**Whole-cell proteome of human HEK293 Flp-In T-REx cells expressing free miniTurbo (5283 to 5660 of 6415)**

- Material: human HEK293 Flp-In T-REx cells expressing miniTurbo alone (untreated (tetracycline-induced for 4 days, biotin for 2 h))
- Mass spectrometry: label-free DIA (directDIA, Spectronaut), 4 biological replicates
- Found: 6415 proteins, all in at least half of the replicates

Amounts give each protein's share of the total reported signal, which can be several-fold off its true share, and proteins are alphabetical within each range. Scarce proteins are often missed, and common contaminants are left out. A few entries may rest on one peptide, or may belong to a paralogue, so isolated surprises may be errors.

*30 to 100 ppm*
gene	protein_id	description
ABCB6	Q9NP58	ATP-binding cassette sub-family B member 6
ABL2	P42684	Tyrosine-protein kinase ABL2
ABRAXAS1	Q6UWZ7	BRCA1-A complex subunit Abraxas 1
ACSS3	Q9H6R3	Acyl-CoA synthetase short-chain family member 3, mitochondrial
AFF4	Q9UHB7	AF4/FMR2 family member 4
AGGF1	Q8N302	Angiogenic factor with G patch and FHA domains 1
AGO1	Q9UL18	Protein argonaute-1
AGO2	Q9UKV8	Protein argonaute-2
AGTPBP1	Q9UPW5	Cytosolic carboxypeptidase 1
ANKRD16	Q6P6B7	Ankyrin repeat domain-containing protein 16
ANKRD27	Q96NW4	Ankyrin repeat domain-containing protein 27
ANLN	Q9NQW6	Anillin
ARFGEF1	Q9Y6D6	Brefeldin A-inhibited guanine nucleotide-exchange protein 1
ARID4B	Q4LE39	AT-rich interactive domain-containing protein 4B
ARNT	P27540	Aryl hydrocarbon receptor nuclear translocator
ASMTL	O95671	Probable bifunctional dTTP/UTP pyrophosphatase/methyltransferase protein
ASNSD1	Q9NWL6	Asparagine synthetase domain-containing protein 1
ATG2A	Q2TAZ0	Autophagy-related protein 2 homolog A
ATG2B	Q96BY7	Autophagy-related protein 2 homolog B
ATP13A3	Q9H7F0	Polyamine-transporting ATPase 13A3
ATR	Q13535	Serine/threonine-protein kinase ATR
AVL9	Q8NBF6	Late secretory pathway protein AVL9 homolog
BACH1	O14867	Transcription regulator protein BACH1
BANP	Q8N9N5	Protein BANP
BAP1	Q92560	Ubiquitin carboxyl-terminal hydrolase BAP1
BBS7	Q8IWZ6	BBSome complex member BBS7
BCL7A	Q4VC05	B-cell CLL/lymphoma 7 protein family member A
BCOR	Q6W2J9	BCL-6 corepressor
BCR	P11274	Breakpoint cluster region protein
BMI1	P35226	Polycomb complex protein BMI-1
BOD1L1	Q8NFC6	Biorientation of chromosomes in cell division protein 1-like 1
BPTF	Q12830	Nucleosome-remodeling factor subunit BPTF
BRPF1	P55201	Peregrin
BTBD2	Q9BX70	BTB/POZ domain-containing protein 2
C1orf50	Q9BV19	Uncharacterized protein C1orf50
CADPS2	Q86UW7	Calcium-dependent secretion activator 2
CALCOCO1	Q9P1Z2	Calcium-binding and coiled-coil domain-containing protein 1
CAMK2G	Q13555	Calcium/calmodulin-dependent protein kinase type II subunit gamma
CAMKK2	Q96RR4	Calcium/calmodulin-dependent protein kinase kinase 2
CAMSAP2	Q08AD1	Calmodulin-regulated spectrin-associated protein 2
CASP2	P42575	Caspase-2
CCNH	P51946	Cyclin-H
CCNL1	Q9UK58	Cyclin-L1
CCNL2	Q96S94	Cyclin-L2
CCP110	O43303	Centriolar coiled-coil protein of 110 kDa
CD55	P08174	Complement decay-accelerating factor
CDAN1	Q8IWY9	Codanin-1
CDS1	Q92903	Phosphatidate cytidylyltransferase 1
CENPF	P49454	Centromere protein F
CENPK	Q9BS16	Centromere protein K
CEP55	Q53EZ4	Centrosomal protein of 55 kDa
CGREF1	Q99674	Cell growth regulator with EF hand domain protein 1
CHCHD6	Q9BRQ6	MICOS complex subunit MIC25
CHTF18	Q8WVB6	Chromosome transmission fidelity protein 18 homolog
CINP	Q9BW66	Cyclin-dependent kinase 2-interacting protein
CNTN1	Q12860	Contactin-1
COMMD1	Q8N668	COMM domain-containing protein 1
CORO1A	P31146	Coronin-1A
CRIPT	Q9P021	Cysteine-rich PDZ-binding protein
CRTC2	Q53ET0	CREB-regulated transcription coactivator 2
CTIF	O43310	CBP80/20-dependent translation initiation factor
CWC25	Q9NXE8	Pre-mRNA-splicing factor CWC25 homolog
CWF19L2	Q2TBE0	CWF19-like protein 2
CYBC1	Q9BQA9	Cytochrome b-245 chaperone 1
CYP2S1	Q96SQ9	Cytochrome P450 2S1
DDHD2	O94830	Triacylglycerol hydrolase DDHD2
DENND4C	Q5VZ89	DENN domain-containing protein 4C
DGKH	Q86XP1	Diacylglycerol kinase eta
DHX34	Q14147	Probable ATP-dependent RNA helicase DHX34
DHX35	Q9H5Z1	Probable ATP-dependent RNA helicase DHX35
DMXL1	Q9Y485	DmX-like protein 1
DMXL2	Q8TDJ6	DmX-like protein 2
DNA2	P51530	DNA replication ATP-dependent helicase/nuclease DNA2
DNAJC17	Q9NVM6	DnaJ homolog subfamily C member 17
DOLK	Q9UPQ8	Dolichol kinase
DPH7	Q9BTV6	Diphthine methyltransferase
DYRK1A	Q13627	Dual specificity tyrosine-phosphorylation-regulated kinase 1A
E2F3	O00716	Transcription factor E2F3
E2F6	O75461	Transcription factor E2F6
EEF2K	O00418	Eukaryotic elongation factor 2 kinase
EHBP1	Q8NDI1	EH domain-binding protein 1
EIF2AK4	Q9P2K8	eIF-2-alpha kinase GCN2
EMB	Q6PCB8	Embigin
EP300	Q09472	Histone acetyltransferase p300
EP400	Q96L91	E1A-binding protein p400
EPHA2	P29317	Ephrin type-A receptor 2
EPHA4	P54764	Ephrin type-A receptor 4
ERAP2	Q6P179	Endoplasmic reticulum aminopeptidase 2
ERCC5	P28715	DNA excision repair protein ERCC-5
ERICH5	Q6P6B1	Glutamate-rich protein 5
ESCO2	Q56NI9	N-acetyltransferase ESCO2
EYA3	Q99504	Protein phosphatase EYA3
FAM177A1	Q8N128	Protein FAM177A1
FAM210A	Q96ND0	Protein FAM210A
FAM210B	Q96KR6	Protein FAM210B, mitochondrial
FAM221A	A4D161	Protein FAM221A
FAM8A1	Q9UBU6	Protein FAM8A1
FANCA	O15360	Fanconi anemia group A protein
FANCG	O15287	Fanconi anemia group G protein
FBN2	P35556	Fibrillin-2
FBXO21	O94952	F-box only protein 21
FBXO42	Q6P3S6	F-box only protein 42
FBXW11	Q9UKB1	F-box/WD repeat-containing protein 11
FCGRT	P55899	IgG receptor FcRn large subunit p51
FIRRM	Q9NSG2	FIGNL1-interacting regulator of recombination and mitosis
FITM2	Q8N6M3	Acyl-coenzyme A diphosphatase FITM2
FKBP15	Q5T1M5	FK506-binding protein 15
FLVCR1	Q9Y5Y0	Choline/ethanolamine transporter FLVCR1
FRYL	O94915	Protein furry homolog-like
GDAP2	Q9NXN4	Ganglioside-induced differentiation-associated protein 2
GGT7	Q9UJ14	Glutathione hydrolase 7
GLIPR2	Q9H4G4	Golgi-associated plant pathogenesis-related protein 1
GNAO1	P09471	Guanine nucleotide-binding protein G(o) subunit alpha
GOLGA3	Q08378	Golgin subfamily A member 3
GOLGA4	Q13439	Golgin subfamily A member 4
GPAT3	Q53EU6	Glycerol-3-phosphate acyltransferase 3
GPRIN1	Q7Z2K8	G protein-regulated inducer of neurite outgrowth 1
GSE1	Q14687	Genetic suppressor element 1
GSN	P06396	Gelsolin
H6PD	O95479	GDH/6PGL endoplasmic bifunctional protein
HACE1	Q8IYU2	E3 ubiquitin-protein ligase HACE1
HDHD3	Q9BSH5	Haloacid dehalogenase-like hydrolase domain-containing protein 3
HIC2	Q96JB3	Hypermethylated in cancer 2 protein
HID1	Q8IV36	Protein HID1
HOXA5	P20719	Homeobox protein Hox-A5
HSF1	Q00613	Heat shock factor protein 1
IBTK	Q9P2D0	Inhibitor of Bruton tyrosine kinase
IFRD1	O00458	Interferon-related developmental regulator 1
IFRD2	Q12894	Interferon-related developmental regulator 2
IFT20	Q8IY31	Intraflagellar transport protein 20 homolog
IFT74	Q96LB3	Intraflagellar transport protein 74 homolog
IFT81	Q8WYA0	Intraflagellar transport protein 81 homolog
ING3	Q9NXR8	Inhibitor of growth protein 3
INIP	Q9NRY2	SOSS complex subunit C
INPP5F	Q9Y2H2	Phosphatidylinositide phosphatase SAC2
INSR	P06213	Insulin receptor
INTS4	Q96HW7	Integrator complex subunit 4
IRAK4	Q9NWZ3	Interleukin-1 receptor-associated kinase 4
IRS2	Q9Y4H2	Insulin receptor substrate 2
ITM2C	Q9NQX7	Integral membrane protein 2C
ITPR1	Q14643	Inositol 1,4,5-trisphosphate-gated calcium channel ITPR1
ITPR3	Q14573	Inositol 1,4,5-trisphosphate-gated calcium channel ITPR3
ITPRIP	Q8IWB1	Inositol 1,4,5-trisphosphate receptor-interacting protein
ITSN2	Q9NZM3	Intersectin-2
KAT8	Q9H7Z6	Histone acetyltransferase KAT8
KBTBD2	Q8IY47	Kelch repeat and BTB domain-containing protein 2
KBTBD7	Q8WVZ9	Kelch repeat and BTB domain-containing protein 7
KCTD5	Q9NXV2	BTB/POZ domain-containing protein KCTD5
KDM5A	P29375	Lysine-specific demethylase 5A
KDM5C	P41229	Lysine-specific demethylase 5C
KIDINS220	Q9ULH0	Kinase D-interacting substrate of 220 kDa
KIF14	Q15058	Kinesin-like protein KIF14
KIF5A	Q12840	Kinesin heavy chain isoform 5A
KIF5C	O60282	Kinesin heavy chain isoform 5C
KLF16	Q9BXK1	Krueppel-like factor 16
KPNA5	O15131	Importin subunit alpha-6
KPTN	Q9Y664	KICSTOR complex protein kaptin
LCOR	Q96JN0	Ligand-dependent corepressor
LEO1	Q8WVC0	RNA polymerase-associated protein LEO1
LPCAT4	Q643R3	Lysophospholipid acyltransferase LPCAT4
LRSAM1	Q6UWE0	E3 ubiquitin-protein ligase LRSAM1
MAGED1	Q9Y5V3	Melanoma-associated antigen D1
MAP3K20	Q9NYL2	Mitogen-activated protein kinase kinase kinase 20
MAX	P61244	Protein max
MCC	P23508	Colorectal mutant cancer protein
MCRIP2	Q9BUT9	MAPK regulated corepressor interacting protein 2
MDK	P21741	Midkine
MED11	Q9P086	Mediator of RNA polymerase II transcription subunit 11
MED12	Q93074	Mediator of RNA polymerase II transcription subunit 12
MED21	Q13503	Mediator of RNA polymerase II transcription subunit 21
MED6	O75586	Mediator of RNA polymerase II transcription subunit 6
MEF2A/MEF2C/MEF2D	Q02078	Myocyte-specific enhancer factor 2A
MID1	O15344	E3 ubiquitin-protein ligase Midline-1
MIF4GD	A9UHW6	MIF4G domain-containing protein
MLXIP	Q9HAP2	MLX-interacting protein
MTM1	Q13496	Myotubularin
MYC	P01106	Myc proto-oncogene protein
MYO19	Q96H55	Unconventional myosin-XIX
MYO9B	Q13459	Unconventional myosin-IXb
N4BP1	O75113	NEDD4-binding protein 1
NCOR2	Q9Y618	Nuclear receptor corepressor 2
NDUFAF5	Q5TEU4	Arginine-hydroxylase NDUFAF5, mitochondrial
NDUFC2	O95298	NADH dehydrogenase [ubiquinone] 1 subunit C2
NEK1	Q96PY6	Serine/threonine-protein kinase Nek1
NF1	P21359	Neurofibromin
NFAT5	O94916	Nuclear factor of activated T-cells 5
NHSL3	Q9P206	NHS-like protein 3
NKIRAS1	Q9NYS0	NF-kappa-B inhibitor-interacting Ras-like protein 1
NSD3	Q9BZ95	Histone-lysine N-methyltransferase NSD3
NSMCE2	Q96MF7	E3 SUMO-protein ligase NSE2
OS9	Q13438	Protein OS-9
P3H3	Q8IVL6	Prolyl 3-hydroxylase 3
PAAT	Q9H8K7	ATPase PAAT
PAGR1	Q9BTK6	PAXIP1-associated glutamate-rich protein 1
PALS1	Q8N3R9	Protein PALS1
PANK3	Q9H999	Pantothenate kinase 3
PARS2	Q7L3T8	Probable proline--tRNA ligase, mitochondrial
PASK	Q96RG2	PAS domain-containing serine/threonine-protein kinase
PCGF5	Q86SE9	Polycomb group RING finger protein 5
PDSS1	Q5T2R2	All trans-polyprenyl-diphosphate synthase PDSS1
PHACTR2	O75167	Phosphatase and actin regulator 2
PIK3C2A	O00443	Phosphatidylinositol 4-phosphate 3-kinase C2 domain-containing subunit alpha
PIK3R1	P27986	Phosphatidylinositol 3-kinase regulatory subunit alpha
PLCB3	Q01970	1-phosphatidylinositol 4,5-bisphosphate phosphodiesterase beta-3
PLEKHG2	Q9H7P9	Pleckstrin homology domain-containing family G member 2
PNPLA2	Q96AD5	Patatin-like phospholipase domain-containing protein 2
POM121	Q96HA1	Nuclear envelope pore membrane protein POM 121
POU3F2	P20265	POU domain, class 3, transcription factor 2
PPP1R13B	Q96KQ4	Apoptosis-stimulating of p53 protein 1
PRKD1	Q15139	Serine/threonine-protein kinase D1
PRRC2B	Q5JSZ5	Protein PRRC2B
PSMC3IP	Q9P2W1	Homologous-pairing protein 2 homolog
PTPRA	P18433	Receptor-type tyrosine-protein phosphatase alpha
PUS7L	Q9H0K6	Pseudouridylate synthase PUS7L
RAB28	P51157	Ras-related protein Rab-28
RAB3A	P20336	Ras-related protein Rab-3A
RALGAPA2	Q2PPJ7	Ral GTPase-activating protein subunit alpha-2
RANBP6	O60518	Ran-binding protein 6
RCC1L	Q96I51	RCC1-like G exchanging factor-like protein
RCOR3	Q9P2K3	REST corepressor 3
REL	Q04864	Proto-oncogene c-Rel
RFX5	P48382	DNA-binding protein RFX5
RNASEL	Q05823	2-5A-dependent ribonuclease
RNF213	Q63HN8	E3 ubiquitin-protein ligase RNF213
ROR2	Q01974	Tyrosine-protein kinase transmembrane receptor ROR2
RRP36	Q96EU6	Ribosomal RNA processing protein 36 homolog
RRP7A	Q9Y3A4	Ribosomal RNA-processing protein 7 homolog A
RSBN1	Q5VWQ0	Lysine-specific demethylase 9
RTN4IP1	Q8WWV3	NAD(P)H oxidoreductase RTN4IP1, mitochondrial
RUFY2	Q8WXA3	RUN and FYVE domain-containing protein 2
SACS	Q9NZJ4	Sacsin
SCAP	Q12770	Sterol regulatory element-binding protein cleavage-activating protein
SCFD2	Q8WU76	Sec1 family domain-containing protein 2
SCYL3	Q8IZE3	Protein-associating with the carboxyl-terminal domain of ezrin
SEPTIN3	Q9UH03	Neuronal-specific septin-3
SESN2	P58004	Sestrin-2
SIKE1	Q9BRV8	Suppressor of IKBKE 1
SIN3B	O75182	Paired amphipathic helix protein Sin3b
SINHCAF	Q9NP50	SIN3-HDAC complex-associated factor
SIRT5	Q9NXA8	NAD-dependent protein deacylase sirtuin-5, mitochondrial
SLC30A5	Q8TAD4	Proton-coupled zinc antiporter SLC30A5
SLC35F6	Q8N357	Solute carrier family 35 member F6
SMUG1	Q53HV7	Single-strand selective monofunctional uracil DNA glycosylase
SMYD2	Q9NRG4	N-lysine methyltransferase SMYD2
SNRNP48	Q6IEG0	U11/U12 small nuclear ribonucleoprotein 48 kDa protein
SNUPN	O95149	Snurportin-1
SPECC1	Q5M775	Cytospin-B
SPINDOC	Q9BUA3	Spindlin interactor and repressor of chromatin-binding protein
SQLE	Q14534	Squalene monooxygenase
SRCAP	Q6ZRS2	Helicase SRCAP
SSBP4	Q9BWG4	Single-stranded DNA-binding protein 4
STIM2	Q9P246	Stromal interaction molecule 2
STRADA	Q7RTN6	STE20-related kinase adapter protein alpha
STX17	P56962	Syntaxin-17
SUPT20H	Q8NEM7	Transcription factor SPT20 homolog
SYK	P43405	Tyrosine-protein kinase SYK
SYNE2	Q8WXH0	Nesprin-2
TADA3	O75528	Transcriptional adapter 3
TAF4	O00268	Transcription initiation factor TFIID subunit 4
TAF5L	O75529	TAF5-like RNA polymerase II p300/CBP-associated factor-associated factor 65 kDa subunit 5L
TAF6	P49848	Transcription initiation factor TFIID subunit 6
TAF7	Q15545	Transcription initiation factor TFIID subunit 7
TAOK1	Q7L7X3	Serine/threonine-protein kinase TAO1
TARS3	A2RTX5	Threonine--tRNA ligase 2, cytoplasmic
TBC1D2B	Q9UPU7	TBC1 domain family member 2B
TCEAL4	Q96EI5	Transcription elongation factor A protein-like 4
TDP2	O95551	Tyrosyl-DNA phosphodiesterase 2
TDRD7	Q8NHU6	Tudor domain-containing protein 7
TEPSIN	Q96N21	AP-4 complex accessory subunit Tepsin
TNIK	Q9UKE5	TRAF2 and NCK-interacting protein kinase
TOPBP1	Q92547	DNA topoisomerase 2-binding protein 1
TP53I11	O14683	Tumor protein p53-inducible protein 11
TRIP10	Q15642	Cdc42-interacting protein 4
TRIP11	Q15643	Thyroid receptor-interacting protein 11
TRMT13	Q9NUP7	tRNA:m(4)X modification enzyme TRM13 homolog
TRMU	O75648	Mitochondrial tRNA-specific 2-thiouridylase 1
TSPAN6	O43657	Tetraspanin-6
TSPYL2	Q9H2G4	Testis-specific Y-encoded-like protein 2
TTC28	Q96AY4	Tetratricopeptide repeat protein 28
TTC33	Q6PID6	Tetratricopeptide repeat protein 33
TTC7B	Q86TV6	Tetratricopeptide repeat protein 7B
TUT7	Q5VYS8	Terminal uridylyltransferase 7
TYW3	Q6IPR3	tRNA wybutosine-synthesizing protein 3 homolog
UBAP1	Q9NZ09	Ubiquitin-associated protein 1
UBE2J2	Q8N2K1	Ubiquitin-conjugating enzyme E2 J2
UIMC1	Q96RL1	BRCA1-A complex subunit RAP80
UNC93B1	Q9H1C4	Protein unc-93 homolog B1
URGCP	Q8TCY9	Up-regulator of cell proliferation
USP36	Q9P275	Ubiquitin carboxyl-terminal hydrolase 36
VPS41	P49754	Vacuolar protein sorting-associated protein 41 homolog
WDR81	Q562E7	WD repeat-containing protein 81
WDTC1	Q8N5D0	WD and tetratricopeptide repeats protein 1
XPC	Q01831	DNA repair protein complementing XP-C cells
XXYLT1	Q8NBI6	Xyloside xylosyltransferase 1
ZC2HC1A	Q96GY0	Zinc finger C2HC domain-containing protein 1A
ZEB1	P37275	Zinc finger E-box-binding homeobox 1
ZEB2	O60315	Zinc finger E-box-binding homeobox 2
ZER1	Q7Z7L7	Protein zer-1 homolog
ZFAND1	Q8TCF1	AN1-type zinc finger protein 1
ZFAND5	O76080	AN1-type zinc finger protein 5
ZFYVE27	Q5T4F4	Protrudin
ZNF146	Q15072	Zinc finger protein OZF
ZNF281	Q9Y2X9	Zinc finger protein 281
ZNF330	Q9Y3S2	Zinc finger protein 330
ZSCAN18	Q8TBC5	Zinc finger and SCAN domain-containing protein 18
ZYG11B	Q9C0D3	Protein zyg-11 homolog B

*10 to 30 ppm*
gene	protein_id	name
ADNP2	Q6IQ32	Activity-dependent neuroprotector homeobox protein 2
AKAP9	Q99996	A-kinase anchor protein 9
ARFGEF2	Q9Y6D5	Brefeldin A-inhibited guanine nucleotide-exchange protein 2
ARL14EP	Q8N8R7	ARL14 effector protein
ASPM	Q8IZT6	Abnormal spindle-like microcephaly-associated protein
BCL11A	Q9H165	BCL11 transcription factor A
BLM	P54132	RecQ-like DNA helicase BLM
C1orf174	Q8IYL3	UPF0688 protein C1orf174
CAMSAP1	Q5T5Y3	Calmodulin-regulated spectrin-associated protein 1
CENPB	P07199	Major centromere autoantigen B
CHD1	O14646	Chromodomain-helicase-DNA-binding protein 1
CROT	Q9UKG9	Peroxisomal carnitine O-octanoyltransferase
CTDP1	Q9Y5B0	RNA polymerase II subunit A C-terminal domain phosphatase
CTNNAL1	Q9UBT7	Alpha-catulin
DCUN1D4	Q92564	DCN1-like protein 4
DENND4A	Q7Z401	C-myc promoter-binding protein
DGCR8	Q8WYQ5	Microprocessor complex subunit DGCR8
DHRS4	Q9BTZ2	Dehydrogenase/reductase SDR family member 4
DNAJC6	O75061	Auxilin
DONSON	Q9NYP3	Protein downstream neighbor of Son
EME1	Q96AY2	Structure-specific endonuclease subunit EME1
EPHB4	P54760	Ephrin type-B receptor 4
EXO1	Q9UQ84	Exonuclease 1
FADS1	O60427	Acyl-CoA (8-3)-desaturase
FAM118A	Q9NWS6	Protein FAM118A
FAM234B	A2RU67	Protein FAM234B
FBXL15	Q9H469	F-box/LRR-repeat protein 15
GALNT1	Q10472	Polypeptide N-acetylgalactosaminyltransferase 1
GSTCD	Q8NEC7	Glutathione S-transferase C-terminal domain-containing protein
HPS6	Q86YV9	BLOC-2 complex member HPS6
HUS1	O60921	Checkpoint protein HUS1
INPP4A	Q96PE3	Inositol polyphosphate-4-phosphatase type I A
INTS12	Q96CB8	Integrator complex subunit 12
KIF20B	Q96Q89	Kinesin-like protein KIF20B
KMT2A	Q03164	Histone-lysine N-methyltransferase 2A
KMT2B	Q9UMN6	Histone-lysine N-methyltransferase 2B
LRRC14	Q15048	Leucine-rich repeat-containing protein 14
MACROH2A1	O75367	Core histone macro-H2A.1
MED31	Q9Y3C7	Mediator of RNA polymerase II transcription subunit 31
MRM1	Q6IN84	rRNA methyltransferase 1, mitochondrial
NAA40	Q86UY6	N-alpha-acetyltransferase 40
NBAS	A2RRP1	NBAS subunit of NRZ tethering complex
NBEAL2	Q6ZNJ1	Neurobeachin-like protein 2
NR2F1	P10589	COUP transcription factor 1
PEX7	O00628	Peroxisomal targeting signal 2 receptor
RALGAPA1	Q6GYQ0	Ral GTPase-activating protein subunit alpha-1
RAPGEF6	Q8TEU7	Rap guanine nucleotide exchange factor 6
RASAL2	Q9UJF2	Ras GTPase-activating protein nGAP
RECQL4	O94761	ATP-dependent DNA helicase Q4
RFTN1	Q14699	Raftlin
RUSF1	Q96GQ5	RUS family member 1
SENP1	Q9P0U3	Sentrin-specific protease 1
SETD2	Q9BYW2	Histone-lysine N-methyltransferase SETD2
SHB	Q15464	SH2 domain-containing adapter protein B
SLC35A1	P78382	CMP-sialic acid transporter
SLIT2	O94813	Slit homolog 2 protein
SMG1	Q96Q15	Serine/threonine-protein kinase SMG1
SPAG5	Q96R06	Sperm-associated antigen 5
SSBP2	P81877	Single-stranded DNA-binding protein 2
STK11IP	Q8N1F8	Serine/threonine-protein kinase 11-interacting protein
STX3	Q13277	Syntaxin-3
SUMF1	Q8NBK3	Formylglycine-generating enzyme
SV2A	Q7L0J3	Synaptic vesicle glycoprotein 2A
TRIM11	Q96F44	E3 ubiquitin-protein ligase TRIM11
TRIM27	P14373	Zinc finger protein RFP
TUBGCP6	Q96RT7	Gamma-tubulin complex component 6
USP30	Q70CQ3	Ubiquitin carboxyl-terminal hydrolase 30
UTP11	Q9Y3A2	Probable U3 small nucleolar RNA-associated protein 11
WDR54	Q9H977	WD repeat-containing protein 54
ZNF512B	Q96KM6	Zinc finger protein 512B
ZNF771	Q7L3S4	Zinc finger protein 771
ZNRF2	Q8NHG8	E3 ubiquitin-protein ligase ZNRF2